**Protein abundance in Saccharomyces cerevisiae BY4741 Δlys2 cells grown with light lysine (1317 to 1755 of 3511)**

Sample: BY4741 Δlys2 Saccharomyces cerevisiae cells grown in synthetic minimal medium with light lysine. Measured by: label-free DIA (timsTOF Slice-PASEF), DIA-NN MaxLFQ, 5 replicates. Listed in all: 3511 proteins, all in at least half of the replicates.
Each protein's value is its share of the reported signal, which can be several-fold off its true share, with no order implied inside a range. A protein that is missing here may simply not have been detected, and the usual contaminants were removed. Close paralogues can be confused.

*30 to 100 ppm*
ABF1 [P14164]
ABZ1 [P37254]
ADI1 [Q03677]
AGE2 [P40529]
AIM24 [P47127]
AIM36 [Q03798]
ALE1 [Q08548]
ALG12 [P53730]
ALG2 [P43636]
ALG6 [Q12001]
AOS1 [Q06624]
APL5 [Q08951]
APL6 [P46682]
APN1 [P22936]
ARD1 [P07347]
ARG2 [P40360]
ARL3 [Q02804]
ARO7 [P32178]
ARP7 [Q12406]
ARX1 [Q03862]
ASF1 [P32447]
ASP3-2/ASP3-3/ASP3-4/… [P0CX77]
AST2 [P39945]
ATP11 [P32453]
AYR1 [P40471]
BCP1 [Q06338]
BEM2 [P39960]
BER1 [Q06688]
BIO2 [P32451]
BMS1 [Q08965]
BOL2 [P53082]
BOS1 [P25385]
BPL1 [P48445]
BRO1 [P48582]
BUD7 [Q08754]
CAB3 [P36076]
CAB4 [P53332]
CBK1 [P53894]
CBP3 [P21560]
CDC36 [P06100]
CDC73 [Q06697]
CEX1 [Q12453]
CHS1 [P08004]
CHS3 [P29465]
CHZ1 [P40019]
CIC1 [P38779]
CKA1 [P15790]
CKB2 [P38930]
CMK1 [P27466]
CMP2 [P14747]
CNA1 [P23287]
CNS1 [P33313]
COA6 [Q3E846]
COQ11 [Q05892]
COT1 [P32798]
COX15 [P40086]
CSC1 [Q06538]
CSL4 [P53859]
CSM1 [P25651]
CSR1 [Q06705]
CST6 [P40535]
CTR9 [P89105]
CWC2 [Q12046]
CWP1 [P28319]
CYC3 [P06182]
DAL2 [P25335]
DBF2 [P22204]
DBP3 [P20447]
DBP9 [Q06218]
DCP1 [Q12517]
DFG5 [Q05031]
DIA1 [P54005]
DID4 [P36108]
DNF1 [P32660]
DOA1 [P36037]
DOM34 [P33309]
DOT5 [P40553]
DPH6 [Q12429]
DRS1 [P32892]
DSD1 [P53095]
DUT1 [P33317]
ECM16 [Q04217]
EFG1 [Q3E705]
EFM1 [P38732]
EHD3 [P28817]
EMC2 [P47133]
EMC4 [P53073]
ENT5 [Q03769]
EPT1 [P22140]
ERD2 [P18414]
ERG12 [P07277]
ERG4 [P25340]
ERG5 [P54781]
ERV1 [P27882]
ESF1 [Q06344]
FAT1 [P38225]
FBP26 [P32604]
FCY1 [Q12178]
FDC1 [Q03034]
FLC2 [P39719]
FLC3 [P53121]
FMN1 [Q03778]
FMP16 [Q12497]
FOL1 [P53848]
FPR3 [P38911]
FSH3 [Q99369]
GAB1 [P41733]
GAP1 [P19145]
GAS5 [Q08193]
GAT1 [P43574]
GEA2 [P39993]
GET1 [P53192]
GET2 [P40056]
GGA1 [Q06336]
GIM4 [P40005]
GLE2 [P40066]
GND2 [P53319]
GOS1 [P38736]
GPA1 [P08539]
GPI16 [P38875]
GPI8 [P49018]
GPN3 [Q06543]
GSC2 [P40989]
GSH1 [P32477]
GTR2 [P53290]
GYP5 [Q12344]
HAT2 [P39984]
HEM1 [P09950]
HEM13 [P11353]
HIS6 [P40545]
HLJ1 [P48353]
HMG1 [P12683]
HMG2 [P12684]
HRR25 [P29295]
HSP30 [P25619]
HUB1 [Q6Q546]
IAH1 [P41734]
IKI3 [Q06706]
IMH1 [Q06704]
IMP3 [P32899]
IOC3 [P43596]
IPI3 [P53877]
ISW1 [P38144]
IVY1 [Q04934]
KEX1 [P09620]
KGD2 [P19262]
KRE5 [P22023]
KRE6 [P32486]
KTI12 [P34253]
KTR4 [P38131]
LEM3 [P42838]
LEO1 [P38439]
LEU9 [Q12166]
LIP5 [P32875]
LOC1 [P43586]
LSM3 [P57743]
LSO2 [Q3E772]
MAK11 [P20484]
MAK3 [Q03503]
MAK5 [P38112]
MAS1 [P10507]
MAS2 [P11914]
MBF1 [O14467]
MCY1 [P53206]
MET1 [P36150]
MET12 [P46151]
MEU1 [Q07938]
MGE1 [P38523]
MGM1 [P32266]
MIA40 [P36046]
MIC10 [Q96VH5]
MID2 [P36027]
MLF3 [P32047]
MNS1 [P32906]
MRP1 [P10662]
MRP20 [P32387]
MRP51 [Q02950]
MRPL38 [P35996]
MRPL40 [P36534]
MSC6 [Q08818]
MSC7 [P38694]
MSI1 [P13712]
MSP1 [P28737]
MTR4 [P47047]
MUD2 [P36084]
MVB12 [P42939]
MXR1 [P40029]
NAM9 [P27929]
NAT3 [Q06504]
NDI1 [P32340]
NIP7 [Q08962]
NMA1 [Q06178]
NMA111 [P53920]
NNR2 [P36059]
NOG2 [P53742]
NOP10 [Q6Q547]
NOP13 [P53883]
NPL4 [P33755]
NPL6 [P32832]
NSG1 [P38837]
NUP100 [Q02629]
NUP116 [Q02630]
NUP120 [P35729]
NUP157 [P40064]
NUP159 [P40477]
NUP170 [P38181]
NUP188 [P52593]
NUP49 [Q02199]
NUP53 [Q03790]
NUP57 [P48837]
NUP85 [P46673]
NYV1 [Q12255]
OLE1 [P21147]
OPI10 [Q08202]
OPY1 [P38271]
OSH2 [Q12451]
OTU2 [P38747]
OXA1 [P39952]
OXR1 [Q08952]
PAC10 [P48363]
PAF1 [P38351]
PAL1 [Q05518]
PAM1 [P37304]
PAN3 [P36102]
PAR32 [Q12515]
PBP4 [Q07362]
PCC1 [Q3E833]
PDC2 [P32896]
PDC5 [P16467]
PDP3 [Q06188]
PDR17 [P53844]
PEX14 [P53112]
PEX30 [Q06169]
PFY1 [P07274]
PHA2 [P32452]
PHO91 [P27514]
PIN4 [P34217]
PLB1 [P39105]
PNS1 [Q12412]
POL31 [P46957]
POM152 [P39685]
POM33 [Q12164]
PPN1 [Q04119]
PRE4 [P30657]
PRI1 [P10363]
PRM8 [P53174]
PRO1 [P32264]
PRP19 [P32523]
PRR1 [P28708]
PRS2 [P38620]
PSG1 [P36081]
PSR1 [Q07800]
PST1 [Q12355]
PTC5 [Q12511]
PTM1 [P32857]
PTP1 [P25044]
PUF3 [Q07807]
PUP1 [P25043]
PUS1 [Q12211]
PUS7 [Q08647]
PWP2 [P25635]
QCR10 [P37299]
QCR8 [P08525]
RAI1 [P53063]
RAP1 [P11938]
RAT1 [Q02792]
RBD2 [Q12270]
RBG1 [P39729]
REH1 [Q06709]
RER1 [P25560]
RER2 [P35196]
RET2 [P43621]
RGD1 [P38339]
RHO3 [Q00245]
RIA1 [P53893]
RIB5 [P38145]
RLP24 [Q07915]
RMT2 [Q03305]
RPA34 [P47006]
RPB4 [P20433]
RPD3 [P32561]
RPS29B [P41058]
RRP1 [P35178]
RRP12 [Q12754]
RRP43 [P25359]
RRP9 [Q06506]
RSA4 [P25382]
RTC5 [Q12108]
RTN2 [Q12443]
RTT102 [P53330]
RTT106 [P40161]
RTT107 [P38850]
SAS10 [Q12136]
SCJ1 [P25303]
SCP1 [Q08873]
SCS7 [Q03529]
SDC1 [Q03323]
SDH7 [Q04401]
SDO1 [Q07953]
SDT1 [P53078]
SEC1 [P30619]
SEC11 [P15367]
SEC16 [P48415]
SEC63 [P14906]
SED4 [P25365]
SED5 [Q01590]
SEH1 [P53011]
SFB2 [P53953]
SFH1 [Q06168]
SIL1 [Q08199]
SIN3 [P22579]
SKI2 [P35207]
SKI6 [P46948]
SLM1 [P40485]
SLM4 [P38247]
SLY1 [P22213]
SMC2 [P38989]
SMI1 [P32566]
SNF4 [P12904]
SNQ2 [P32568]
SNU114 [P36048]
SNX3 [Q08826]
SNZ1 [Q03148]
SOG2 [Q08817]
SOL1 [P50278]
SPA2 [P23201]
SPB1 [P25582]
SPC3 [Q12133]
SPE2 [P21182]
SPT4 [P32914]
SRC1 [Q03707]
SSM4 [P40318]
SSP120 [P39931]
SSQ1 [Q05931]
SST2 [P11972]
STE20 [Q03497]
STE4 [P18851]
STF2 [P16965]
STH1 [P32597]
STR3 [P53101]
STV1 [P37296]
SUB1 [P54000]
SWI3 [P32591]
TAF4 [P50105]
TAF5 [P38129]
TAN1 [P53072]
TED1 [P40533]
TES1 [P41903]
TFB1 [P32776]
TGL1 [P34163]
TGL3 [P40308]
TIF4632 [P39936]
TIM21 [P53220]
TIM54 [P47045]
TIM8 [P57744]
TKL2 [P33315]
TMA64 [Q04600]
TMT1 [P32643]
TOA1 [P32773]
TOM1 [Q03280]
TPK2 [P06245]
TPS3 [P38426]
TRM732 [Q03496]
TRM8 [Q12009]
TRP1 [P00912]
TRS31 [Q03337]
TSA2 [Q04120]
TSC13 [Q99190]
TSR1 [Q07381]
TSR2 [Q06672]
TSR4 [P25040]
TUB4 [P53378]
TVP18 [Q04767]
TY2B-C/TY2B-OR1/TY2B-DR2 [P25384]
UBA2 [P52488]
UBC7 [Q02159]
UBP1 [P25037]
UBP14 [P38237]
UBP15 [P50101]
UBX2 [Q04228]
UFD1 [P53044]
UME1 [Q03010]
URA10 [P30402]
UTP10 [P42945]
UTP15 [Q04305]
UTP18 [P40362]
UTP20 [P35194]
UTP23 [Q12339]
UTP6 [Q02354]
VAN1 [P23642]
VCX1 [Q99385]
VHT1 [P53241]
VID22 [Q05934]
VID27 [P40157]
VMA7 [P39111]
VPS28 [Q02767]
VPS29 [P38759]
VPS5 [Q92331]
YBP1 [P38315]
YBR137W [P38276]
YBT1 [P32386]
YCH1 [P42937]
YCK1 [P23291]
YCK2 [P23292]
YDR061W [Q12298]
YGL039W [P53183]
YGL082W [P53155]
YGL117W [P53133]
YGL185C [P53100]
YGR111W [P53265]
YGR250C [P53316]
YGR266W [P53326]
YHR097C [P38809]
YHR122W [P38829]
YHR138C [P38841]
YIL108W [P40483]
YJR096W [P47137]
YLR126C [Q12288]
YLR345W [Q06137]
YMC2 [P38087]
YME1 [P32795]
YME2 [P32843]
YML079W [Q03629]
YMR074C [Q04773]
YNL035C [P53962]
YNL040W [P53960]
YNL108C [P53929]
YNR048W [P53740]
YOR020W-A [Q3E824]
YOR1 [P53049]
YOR131C [Q12486]
YOR283W [Q12040]
YPI1 [P43587]
YPR172W [Q06608]
YPT32 [P51996]
YTA12 [P40341]
ZPR1 [P53303]
ZRT1 [P32804]
ZTA1 [P38230]